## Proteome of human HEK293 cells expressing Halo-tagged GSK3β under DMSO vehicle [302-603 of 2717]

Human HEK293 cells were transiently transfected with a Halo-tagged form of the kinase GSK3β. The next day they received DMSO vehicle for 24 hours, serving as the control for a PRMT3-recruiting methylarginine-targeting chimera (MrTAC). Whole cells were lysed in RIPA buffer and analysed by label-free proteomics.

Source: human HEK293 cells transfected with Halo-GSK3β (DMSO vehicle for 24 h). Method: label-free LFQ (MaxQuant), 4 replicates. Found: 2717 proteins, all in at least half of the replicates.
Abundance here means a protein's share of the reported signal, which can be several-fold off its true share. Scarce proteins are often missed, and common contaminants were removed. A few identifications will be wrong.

gene	protein_id	protein	amount (ppm)	found_in
PRPS2	P11908	Ribose-phosphate pyrophosphokinase 2	510	4/4
EEF1D	P29692	Elongation factor 1-delta	510	4/4
COX4I1	P13073	Cytochrome c oxidase subunit 4 isoform 1, mitochondrial	510	4/4
SUGP2	Q8IX01	SURP and G-patch domain-containing protein 2	510	4/4
CDK1	P06493	Cyclin-dependent kinase 1	510	4/4
DSTN	P60981	Destrin	500	4/4
CYB5R3	P00387	NADH-cytochrome b5 reductase 3	490	4/4
UBE2N/UBE2NL	P61088	Ubiquitin-conjugating enzyme E2 N	490	4/4
TUBA1C	Q9BQE3	Tubulin alpha-1C chain	490	4/4
TXNDC17	Q9BRA2	Thioredoxin domain-containing protein 17	490	4/4
KHSRP	Q92945	Far upstream element-binding protein 2	490	4/4
SRSF1	Q07955	Serine/arginine-rich splicing factor 1	490	4/4
GART	P22102	Trifunctional purine biosynthetic protein adenosine-3	490	4/4
UBE2D3	P61077	Ubiquitin-conjugating enzyme E2 D3	490	3/4
RCC2	Q9P258	Protein RCC2	490	4/4
PSMA4	P25789	Proteasome subunit alpha type-4	490	4/4
DDX21	Q9NR30	Nucleolar RNA helicase 2	480	4/4
CBR1	P16152	Carbonyl reductase [NADPH] 1	480	4/4
HNRNPDL	O14979	Heterogeneous nuclear ribonucleoprotein D-like	480	4/4
MT-CO2	P00403	Cytochrome c oxidase subunit 2	480	4/4
SERBP1	Q8NC51	SERPINE1 mRNA-binding protein 1	480	4/4
RTN4	Q9NQC3	Reticulon-4	470	4/4
SF3B3	Q15393	Splicing factor 3B subunit 3	470	4/4
EIF3B	P55884	Eukaryotic translation initiation factor 3 subunit B	470	4/4
TARS1	P26639	Threonine--tRNA ligase 1, cytoplasmic	470	4/4
PHF8	Q9UPP1	Histone lysine demethylase PHF8	470	2/4
MAGOHB	Q96A72	Protein mago nashi homolog 2	470	4/4
MTPN	P58546	Myotrophin	470	4/4
TKT	P29401	Transketolase	460	4/4
PSMC5	P62195	26S proteasome regulatory subunit 8	460	4/4
CAP1	Q01518	Adenylyl cyclase-associated protein 1	460	4/4
AKR1B1	P15121	Aldo-keto reductase family 1 member B1	460	4/4
HPRT1	P00492	Hypoxanthine-guanine phosphoribosyltransferase	450	4/4
VDAC3	Q9Y277	Non-selective voltage-gated ion channel VDAC3	450	4/4
MRPL12	P52815	Large ribosomal subunit protein bL12m	450	4/4
NPEPPS	P55786	Puromycin-sensitive aminopeptidase	450	4/4
CAPZB	P47756	F-actin-capping protein subunit beta	450	4/4
PSMB6	P28072	Proteasome subunit beta type-6	440	4/4
GNB1	P62873	Guanine nucleotide-binding protein G(I)/G(S)/G(T) subunit beta-1	440	4/4
ATP5MG	O75964	ATP synthase F(0) complex subunit g, mitochondrial	440	4/4
PSAP	P07602	Prosaposin	440	4/4
RPN1	P04843	Dolichyl-diphosphooligosaccharide--protein glycosyltransferase subunit 1	440	4/4
NARS1	O43776	Asparagine--tRNA ligase, cytoplasmic	440	4/4
RPL19	P84098	Large ribosomal subunit protein eL19	430	4/4
EZR	P15311	Ezrin	430	4/4
SRSF9	Q13242	Serine/arginine-rich splicing factor 9	430	4/4
ARPC4	P59998	Actin-related protein 2/3 complex subunit 4	430	4/4
CBX5	P45973	Chromobox protein homolog 5	430	4/4
ATP1A1	P05023	Sodium/potassium-transporting ATPase subunit alpha-1	430	4/4
PPP2CA	P67775	Serine/threonine-protein phosphatase 2A catalytic subunit alpha isoform	430	4/4
GANAB	Q14697	Neutral alpha-glucosidase AB	430	4/4
HAT1	O14929	Histone acetyltransferase type B catalytic subunit	430	4/4
KHDRBS1	Q07666	KH domain-containing, RNA-binding, signal transduction-associated protein 1	420	4/4
RPA2	P15927	Replication protein A 32 kDa subunit	420	4/4
ATIC	P31939	Bifunctional purine biosynthesis protein ATIC	420	4/4
MAPRE1	Q15691	Microtubule-associated protein RP/EB family member 1	420	4/4
PSMB1	P20618	Proteasome subunit beta type-1	420	4/4
CAND1	Q86VP6	Cullin-associated NEDD8-dissociated protein 1	420	4/4
APRT	P07741	Adenine phosphoribosyltransferase	420	4/4
LTA4H	P09960	Leukotriene A-4 hydrolase	420	4/4
RAP1B/RAP1BL	P61224	Ras-related protein Rap-1b	420	4/4
SND1	Q7KZF4	Staphylococcal nuclease domain-containing protein 1	420	4/4
EIF3C/EIF3CL	Q99613	Eukaryotic translation initiation factor 3 subunit C	410	4/4
HNRNPH3	P31942	Heterogeneous nuclear ribonucleoprotein H3	410	4/4
QNG1	Q5T6V5	Queuosine 5'-phosphate N-glycosylase/hydrolase	410	4/4
NUDC	Q9Y266	Nuclear migration protein nudC	410	4/4
U2AF1	Q01081	Splicing factor U2AF 35 kDa subunit	410	4/4
DEK	P35659	Protein DEK	410	4/4
TPT1	P13693	Translationally-controlled tumor protein	400	4/4
EIF6	P56537	Eukaryotic translation initiation factor 6	400	4/4
HNRNPF	P52597	Heterogeneous nuclear ribonucleoprotein F	400	4/4
FHL1	Q13642	Four and a half LIM domains protein 1	400	4/4
RBM3	P98179	RNA-binding protein 3	390	4/4
LAMP1	P11279	Lysosome-associated membrane glycoprotein 1	390	4/4
EWSR1	Q01844	RNA-binding protein EWS	390	4/4
ERP29	P30040	Endoplasmic reticulum resident protein 29	390	4/4
HEXB	P07686	Beta-hexosaminidase subunit beta	390	4/4
STIP1	P31948	Stress-induced-phosphoprotein 1	390	4/4
LBR	Q14739	Delta(14)-sterol reductase LBR	390	4/4
DARS1	P14868	Aspartate--tRNA ligase, cytoplasmic	380	4/4
TBCA	O75347	Tubulin-specific chaperone A	380	4/4
S100A11	P31949	Protein S100-A11	380	4/4
ATP5PD	O75947	ATP synthase peripheral stalk subunit d, mitochondrial	380	4/4
YWHAB	P31946	14-3-3 protein beta/alpha	380	4/4
DDOST	P39656	Dolichyl-diphosphooligosaccharide--protein glycosyltransferase 48 kDa subunit	380	4/4
PSMD11	O00231	26S proteasome non-ATPase regulatory subunit 11	380	4/4
EIF3K	Q9UBQ5	Eukaryotic translation initiation factor 3 subunit K	380	4/4
EIF3I	Q13347	Eukaryotic translation initiation factor 3 subunit I	380	4/4
ALDH18A1	P54886	Delta-1-pyrroline-5-carboxylate synthase	380	4/4
PSMD1	Q99460	26S proteasome non-ATPase regulatory subunit 1	380	4/4
PPP1CA	P62136	Serine/threonine-protein phosphatase PP1-alpha catalytic subunit	380	4/4
OLA1	Q9NTK5	Obg-like ATPase 1	380	4/4
TMPO	P42166	Lamina-associated polypeptide 2, isoform alpha	370	4/4
H1-10	Q92522	Histone H1.10	370	4/4
DNAJA1	P31689	DnaJ homolog subfamily A member 1	370	4/4
PSMB4	P28070	Proteasome subunit beta type-4	370	4/4
G3BP1	Q13283	Ras GTPase-activating protein-binding protein 1	370	4/4
MTHFD1	P11586	C-1-tetrahydrofolate synthase, cytoplasmic	370	4/4
UBE2L3/UBE2L5	P68036	Ubiquitin-conjugating enzyme E2 L3	370	4/4
RARS1	P54136	Arginine--tRNA ligase, cytoplasmic	370	4/4
ARF5	P84085	ADP-ribosylation factor 5	370	4/4
UBE2I	P63279	SUMO-conjugating enzyme UBC9	360	4/4
ACAD9	Q9H845	Complex I assembly factor ACAD9, mitochondrial	360	3/4
NASP	P49321	Nuclear autoantigenic sperm protein	360	4/4
IDH3A	P50213	Isocitrate dehydrogenase [NAD] subunit alpha, mitochondrial	360	4/4
PSMA1	P25786	Proteasome subunit alpha type-1	360	4/4
CPSF2	Q9P2I0	Cleavage and polyadenylation specificity factor subunit 2	360	4/4
RUVBL1	Q9Y265	RuvB-like 1	350	4/4
CACYBP	Q9HB71	Calcyclin-binding protein	350	4/4
SKP1	P63208	S-phase kinase-associated protein 1	350	4/4
TRA2B	P62995	Transformer-2 protein homolog beta	350	4/4
UBE2M	P61081	NEDD8-conjugating enzyme Ubc12	350	4/4
IPO5	O00410	Importin-5	350	4/4
CPNE3	O75131	Copine-3	350	4/4
FABP5	Q01469	Fatty acid-binding protein 5	350	4/4
TOMM40	O96008	Mitochondrial import receptor subunit TOM40 homolog	350	4/4
EIF2S1	P05198	Eukaryotic translation initiation factor 2 subunit 1	350	4/4
EPRS1	P07814	Bifunctional glutamate/proline--tRNA ligase	350	4/4
HMGB2	P26583	High mobility group protein B2	350	4/4
EIF2S3/EIF2S3B	P41091	Eukaryotic translation initiation factor 2 subunit 3	350	4/4
DDX1	Q92499	ATP-dependent RNA helicase DDX1	340	4/4
CTSD	P07339	Cathepsin D	340	4/4
ACTR3	P61158	Actin-related protein 3	340	4/4
MCM3	P25205	DNA replication licensing factor MCM3	340	4/4
CBR3	O75828	Carbonyl reductase [NADPH] 3	340	4/4
EPPK1	P58107	Epiplakin	330	4/4
SEPTIN2	Q15019	Septin-2	330	4/4
HMGB3	O15347	High mobility group protein B3	330	4/4
EFTUD2	Q15029	116 kDa U5 small nuclear ribonucleoprotein component	330	4/4
STRAP	Q9Y3F4	Serine-threonine kinase receptor-associated protein	330	4/4
HADHA	P40939	Trifunctional enzyme subunit alpha, mitochondrial	330	4/4
PSMC1	P62191	26S proteasome regulatory subunit 4	330	4/4
PSMC4	P43686	26S proteasome regulatory subunit 6B	330	4/4
HDAC2	Q92769	Histone deacetylase 2	330	4/4
TRA2A	Q13595	Transformer-2 protein homolog alpha	330	4/4
ECHS1	P30084	Enoyl-CoA hydratase, mitochondrial	330	4/4
TRAP1	Q12931	Heat shock protein 75 kDa, mitochondrial	330	4/4
SUPT16H	Q9Y5B9	FACT complex subunit SPT16	330	4/4
RPA1	P27694	Replication protein A 70 kDa DNA-binding subunit	330	4/4
GLOD4	Q9HC38	Glyoxalase domain-containing protein 4	330	4/4
ADSS2	P30520	Adenylosuccinate synthetase isozyme 2	330	4/4
VCL	P18206	Vinculin	330	4/4
RSL1D1	O76021	Ribosomal L1 domain-containing protein 1	330	4/4
U2AF2	P26368	Splicing factor U2AF 65 kDa subunit	320	4/4
PSMD13	Q9UNM6	26S proteasome non-ATPase regulatory subunit 13	320	4/4
SNU13	P55769	NHP2-like protein 1	320	4/4
GLRX3	O76003	Glutaredoxin-3	320	4/4
RUVBL2	Q9Y230	RuvB-like 2	320	4/4
PTMA	P06454	Prothymosin alpha	320	4/4
ETF1	P62495	Eukaryotic peptide chain release factor subunit 1	320	4/4
NAP1L1	P55209	Nucleosome assembly protein 1-like 1	320	4/4
EEF1E1	O43324	Eukaryotic translation elongation factor 1 epsilon-1	320	4/4
NUTF2	P61970	Nuclear transport factor 2	310	4/4
WDR1	O75083	WD repeat-containing protein 1	310	4/4
DDB1	Q16531	DNA damage-binding protein 1	310	4/4
YWHAQ	P27348	14-3-3 protein theta	310	4/4
BSG	P35613	Basigin	310	4/4
VARS1	P26640	Valine--tRNA ligase	310	4/4
PSMB3	P49720	Proteasome subunit beta type-3	310	4/4
GNAI2	P04899	Guanine nucleotide-binding protein G(i) subunit alpha-2	310	4/4
ACOT7	O00154	Cytosolic acyl coenzyme A thioester hydrolase	310	4/4
GSTO1	P78417	Glutathione S-transferase omega-1	310	4/4
STRBP	Q96SI9	Spermatid perinuclear RNA-binding protein	310	4/4
DAZAP1	Q96EP5	DAZ-associated protein 1	310	4/4
ATP5PB	P24539	ATP synthase peripheral stalk subunit b, mitochondrial	310	4/4
PNP	P00491	Purine nucleoside phosphorylase	310	4/4
PSMD14	O00487	26S proteasome non-ATPase regulatory subunit 14	310	4/4
NOL11	Q9H8H0	Nucleolar protein 11	300	4/4
CSNK2A1/CSNK2A3	P68400	Casein kinase II subunit alpha	300	4/4
HSPH1	Q92598	Heat shock protein 105 kDa	300	4/4
PFDN2	Q9UHV9	Prefoldin subunit 2	300	4/4
EIF3E	P60228	Eukaryotic translation initiation factor 3 subunit E	300	4/4
SET/SETSIP	Q01105	Protein SET	300	4/4
SARS1	P49591	Serine--tRNA ligase, cytoplasmic	300	4/4
RTCB	Q9Y3I0	RNA-splicing ligase RtcB homolog	300	4/4
AK2	P54819	Adenylate kinase 2, mitochondrial	300	4/4
AKR1A1	P14550	Aldo-keto reductase family 1 member A1	300	4/4
USP14	P54578	Ubiquitin carboxyl-terminal hydrolase 14	300	4/4
SNRNP200	O75643	U5 small nuclear ribonucleoprotein 200 kDa helicase	300	4/4
FKBP3	Q00688	Peptidyl-prolyl cis-trans isomerase FKBP3	300	4/4
CNN3	Q15417	Calponin-3	300	3/4
ANP32E	Q9BTT0	Acidic leucine-rich nuclear phosphoprotein 32 family member E	300	4/4
UBE2V2	Q15819	Ubiquitin-conjugating enzyme E2 variant 2	300	4/4
IMPDH2	P12268	Inosine-5'-monophosphate dehydrogenase 2	290	4/4
CTPS1	P17812	CTP synthase 1	290	4/4
EIF3A	Q14152	Eukaryotic translation initiation factor 3 subunit A	290	4/4
SGTA	O43765	Small glutamine-rich tetratricopeptide repeat-containing protein alpha	290	4/4
RANGAP1	P46060	Ran GTPase-activating protein 1	290	4/4
PLD3	Q8IV08	5'-3' exonuclease PLD3	290	4/4
SF3A1	Q15459	Splicing factor 3A subunit 1	290	4/4
EIF3F	O00303	Eukaryotic translation initiation factor 3 subunit F	290	4/4
FEN1	P39748	Flap endonuclease 1	290	4/4
LMNB1	P20700	Lamin-B1	290	4/4
SSRP1	Q08945	FACT complex subunit SSRP1	290	4/4
EDF1	O60869	Endothelial differentiation-related factor 1	290	3/4
CNOT8	Q9UFF9	CCR4-NOT transcription complex subunit 8	290	3/4
BUB3	O43684	Mitotic checkpoint protein BUB3	280	4/4
APEX1	P27695	DNA repair nuclease/redox regulator APEX1	280	4/4
CAPRIN1	Q14444	Caprin-1	280	4/4
TOP2A	P11388	DNA topoisomerase 2-alpha	280	4/4
EIF1AX/EIF1AY	P47813	Eukaryotic translation initiation factor 1A, X-chromosomal	280	4/4
CAPZA1	P52907	F-actin-capping protein subunit alpha-1	280	4/4
MCM7	P33993	DNA replication licensing factor MCM7	280	4/4
GARS1	P41250	Glycine--tRNA ligase	280	4/4
ATP2A2	P16615	Sarcoplasmic/endoplasmic reticulum calcium ATPase 2	280	4/4
VBP1	P61758	Prefoldin subunit 3	280	4/4
IPO7	O95373	Importin-7	280	4/4
SERPINH1	P50454	Serpin H1	280	4/4
RPS21	P63220	Small ribosomal subunit protein eS21	280	4/4
RPS10/RPS10P5	P46783	Small ribosomal subunit protein eS10	280	4/4
DHX15	O43143	ATP-dependent RNA helicase DHX15	280	4/4
EIF3D	O15371	Eukaryotic translation initiation factor 3 subunit D	280	4/4
PIN4	Q9Y237	Peptidyl-prolyl cis-trans isomerase NIMA-interacting 4	280	4/4
ARL6IP1	Q15041	ADP-ribosylation factor-like protein 6-interacting protein 1	280	3/4
RAB7A	P51149	Ras-related protein Rab-7a	280	4/4
ELOB	Q15370	Elongin-B	280	4/4
ABCE1	P61221	ATP-binding cassette sub-family E member 1	280	4/4
RPL36A	P83881	Large ribosomal subunit protein eL42	280	4/4
ARPC3	O15145	Actin-related protein 2/3 complex subunit 3	280	4/4
ACTR2	P61160	Actin-related protein 2	270	4/4
PRPF8	Q6P2Q9	Pre-mRNA-processing-splicing factor 8	270	4/4
FDPS	P14324	Farnesyl pyrophosphate synthase	270	4/4
GPS1	Q13098	COP9 signalosome complex subunit 1	270	4/4
DRG1	Q9Y295	Developmentally-regulated GTP-binding protein 1	270	4/4
RALY	Q9UKM9	RNA-binding protein Raly	270	4/4
LARS1	Q9P2J5	Leucine--tRNA ligase, cytoplasmic	270	4/4
AP2B1	P63010	AP-2 complex subunit beta	270	4/4
SRM	P19623	Spermidine synthase	270	4/4
ETFA	P13804	Electron transfer flavoprotein subunit alpha, mitochondrial	270	4/4
SRI	P30626	Sorcin	270	4/4
EBP	Q15125	3-beta-hydroxysteroid-Delta(8),Delta(7)-isomerase	270	4/4
ARPC2	O15144	Actin-related protein 2/3 complex subunit 2	270	4/4
PRKDC	P78527	DNA-dependent protein kinase catalytic subunit	270	4/4
FLNB	O75369	Filamin-B	270	4/4
PSMB2	P49721	Proteasome subunit beta type-2	270	4/4
MCM5	P33992	DNA replication licensing factor MCM5	270	4/4
YWHAG	P61981	14-3-3 protein gamma	270	4/4
LRPPRC	P42704	Leucine-rich PPR motif-containing protein, mitochondrial	270	4/4
RNPEP	Q9H4A4	Aminopeptidase B	260	4/4
KPNA4	O00629	Importin subunit alpha-3	260	4/4
MCM2	P49736	DNA replication licensing factor MCM2	260	4/4
TRMT112	Q9UI30	Multifunctional methyltransferase subunit TRM112-like protein	260	4/4
PGRMC1	O00264	Membrane-associated progesterone receptor component 1	260	4/4
COX5A	P20674	Cytochrome c oxidase subunit 5A, mitochondrial	260	4/4
CDC37	Q16543	Hsp90 co-chaperone Cdc37	260	4/4
TFAM	Q00059	Transcription factor A, mitochondrial	260	4/4
MCM4	P33991	DNA replication licensing factor MCM4	260	4/4
SEPTIN7	Q16181	Septin-7	260	4/4
NOP58	Q9Y2X3	Nucleolar protein 58	260	4/4
SLC25A11	Q02978	Mitochondrial 2-oxoglutarate/malate carrier protein	260	4/4
TMEM33	P57088	Transmembrane protein 33	260	4/4
PAFAH1B3	Q15102	Platelet-activating factor acetylhydrolase IB subunit alpha1	260	4/4
PSME3	P61289	Proteasome activator complex subunit 3	260	4/4
ACAT1	P24752	Acetyl-CoA acetyltransferase, mitochondrial	260	4/4
SDHA	P31040	Succinate dehydrogenase [ubiquinone] flavoprotein subunit, mitochondrial	260	4/4
SF3B1	O75533	Splicing factor 3B subunit 1	260	4/4
SF3A3	Q12874	Splicing factor 3A subunit 3	260	4/4
TBCB	Q99426	Tubulin-folding cofactor B	260	4/4
TXNDC5	Q8NBS9	Thioredoxin domain-containing protein 5	260	4/4
EIF2S2	P20042	Eukaryotic translation initiation factor 2 subunit 2	260	4/4
MYH10	P35580	Myosin-10	260	4/4
DNAJA2	O60884	DnaJ homolog subfamily A member 2	260	4/4
DYNC1H1	Q14204	Cytoplasmic dynein 1 heavy chain 1	260	4/4
CSDE1	O75534	Cold shock domain-containing protein E1	260	4/4
CORO1C	Q9ULV4	Coronin-1C	260	4/4
IQGAP1	P46940	Ras GTPase-activating-like protein IQGAP1	250	4/4
GOT1	P17174	Aspartate aminotransferase, cytoplasmic	250	4/4
CSNK2B	P67870	Casein kinase II subunit beta	250	4/4
TNPO1	Q92973	Transportin-1	250	4/4
ACO1	P21399	Cytoplasmic aconitate hydratase	250	3/4
SUMO1/SUMO1P1	P63165	Small ubiquitin-related modifier 1	250	4/4
PSMC6	P62333	26S proteasome regulatory subunit 10B	250	4/4
TLN1	Q9Y490	Talin-1	250	4/4
LMAN2	Q12907	Vesicular integral-membrane protein VIP36	250	4/4
VAT1	Q99536	Synaptic vesicle membrane protein VAT-1 homolog	250	4/4
EIF3L	Q9Y262	Eukaryotic translation initiation factor 3 subunit L	250	4/4
IARS1	P41252	Isoleucine--tRNA ligase, cytoplasmic	250	4/4
BANF1	O75531	Barrier-to-autointegration factor	250	3/4
HDLBP	Q00341	Vigilin	250	4/4
CKAP4	Q07065	Cytoskeleton-associated protein 4	250	4/4
PSMD3	O43242	26S proteasome non-ATPase regulatory subunit 3	250	4/4
TXNRD1	Q16881	Thioredoxin reductase 1, cytoplasmic	250	4/4
SMS	P52788	Spermine synthase	250	4/4
SSR1	P43307	Translocon-associated protein subunit alpha	250	4/4
TXNL1	O43396	Thioredoxin-like protein 1	240	4/4
SSR4	P51571	Translocon-associated protein subunit delta	240	4/4
QARS1	P47897	Glutamine--tRNA ligase	240	4/4
COX6C	P09669	Cytochrome c oxidase subunit 6C	240	3/4
HADHB	P55084	Trifunctional enzyme subunit beta, mitochondrial	240	4/4
ALDH7A1	P49419	Alpha-aminoadipic semialdehyde dehydrogenase	240	4/4
DBN1	Q16643	Drebrin	240	4/4
PFKL	P17858	ATP-dependent 6-phosphofructokinase, liver type	240	4/4
GSPT1/GSPT2	P15170	Eukaryotic peptide chain release factor GTP-binding subunit ERF3A	240	4/4
ELOC	Q15369	Elongin-C	240	4/4
NUDT21	O43809	Cleavage and polyadenylation specificity factor subunit 5	240	4/4
ACTR1A	P61163	Alpha-centractin	240	4/4
TSN	Q15631	Translin	240	4/4
PFDN5	Q99471	Prefoldin subunit 5	240	4/4
IMMT	Q16891	MICOS complex subunit MIC60	240	4/4
XPO1	O14980	Exportin-1	240	4/4
TECR	Q9NZ01	Very-long-chain enoyl-CoA reductase	240	4/4
ADSL	P30566	Adenylosuccinate lyase	240	4/4